# FLAG-AGB1 co-immunoprecipitation from Arabidopsis thaliana leaf plasma membranes after 2 h of salt stress

Arabidopsis has a single G protein β subunit, AGB1, which has been implicated in salt-stress responses. Hydroponically grown agb1-2 mutants complemented with 35S::FLAG-AGB1, and untagged wild-type Col-0 plants as controls, were exposed to 100 mM NaCl for 2 h. Leaf plasma membranes were then enriched by aqueous two-phase partitioning, solubilised with dodecyl maltoside and subjected to anti-FLAG immunoprecipitation.

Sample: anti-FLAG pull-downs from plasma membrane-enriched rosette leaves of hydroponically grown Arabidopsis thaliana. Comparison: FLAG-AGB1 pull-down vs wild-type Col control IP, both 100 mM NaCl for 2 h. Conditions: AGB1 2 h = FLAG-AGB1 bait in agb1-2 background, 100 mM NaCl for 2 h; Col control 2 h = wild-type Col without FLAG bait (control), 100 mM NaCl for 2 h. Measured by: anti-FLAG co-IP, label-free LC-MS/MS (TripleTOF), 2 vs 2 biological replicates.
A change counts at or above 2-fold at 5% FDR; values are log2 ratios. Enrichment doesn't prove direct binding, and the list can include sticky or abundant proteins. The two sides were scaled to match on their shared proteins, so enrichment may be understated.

Of 159 proteins tested, 2 were enriched.

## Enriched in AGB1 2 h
* gi|15236122 (guanine nucleotide-binding protein subunit beta)	+6.6, 2/2 agree, q=0.0002

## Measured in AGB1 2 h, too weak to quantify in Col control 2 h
* gi|18412777 (guanine nucleotide-binding protein subunit gamma 1)	2/2 replicates

AGB1 and its Gγ partner AGG1 are among the proteins that separate the tagged pull-down from the untagged control. This reflects the stable Gβγ dimer. AGB1 is overexpressed from the 35S promoter, so its enrichment mainly reports recovery of the bait.